Title: Rattus norvegicus Slc30a1, Proton-coupled zinc antiporter SLC30A1

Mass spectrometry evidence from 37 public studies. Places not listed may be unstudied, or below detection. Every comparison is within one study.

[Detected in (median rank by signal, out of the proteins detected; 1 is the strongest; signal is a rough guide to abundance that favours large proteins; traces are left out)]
- biotube graft: no. 550 of 1600 (1 study)
- blood: no. 540 of 1400 (1 study)
- medial amygdala: no. 1600 of 4500 (1 study)
- brain: no. 1800 of 5500 (2 studies, 1700 to 1900)
- NR8383 cells: no. 2100 of 6000 (1 study)
- lateral septum: no. 1800 of 3800 (1 study)
- liver: no. 1800 of 3500 (7 studies, 1400 to 3500)
- spleen: no. 1700 of 2600 (1 study)
- kidney: no. 2500 of 5100 (4 studies, 1600 to 3900)
- hippocampus: no. 3000 of 6800 (4 studies, 1700 to 3300)
- spinal cord: no. 2900 of 5500 (4 studies, 2100 to 3300)
- neocortex: no. 2200 of 3300 (1 study)
- neurointermediate lobe of pituitary: no. 3700 of 7400 (2 studies, 3200 to 4300)
- medial prefrontal cortex: no. 3000 of 4500 (1 study)
- cerebellar white matter: no. 3100 of 4900 (1 study)
- atrial cardiomyocytes: no. 3000 of 4400 (1 study)
- bone marrow mesenchymal stromal cells: no. 4000 of 7300 (1 study)
- frontal cortex: no. 3700 of 5800 (2 studies, 2900 to 4500)
- INS-1 cells: no. 3500 of 5000 (1 study)
- glomerulus: no. 3900 of 6200 (1 study)
- primitive heart tube: no. 4300 of 7100 (1 study)
- heart primordium: no. 4400 of 7200 (1 study)
- right atrium: no. 4000 of 5700 (1 study)
- heart: no. 4600 of 6700 (1 study)
- INS-1E cells: no. 5800 of 10000 (1 study)

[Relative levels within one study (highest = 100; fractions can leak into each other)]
- fractions of INS-1E cells: nucleus 100, membranes 56, whole 44, cytoplasm 7

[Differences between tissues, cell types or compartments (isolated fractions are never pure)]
- cytoplasm vs total lysate — Rattus norvegicus INS-1E cells — 8.6× lower (n=3)
- nucleus vs total lysate — Rattus norvegicus INS-1E cells — 2.2× higher (n=3)
- kidney vs lung — Rattus norvegicus — 2.3× higher (n=8, technical repeats)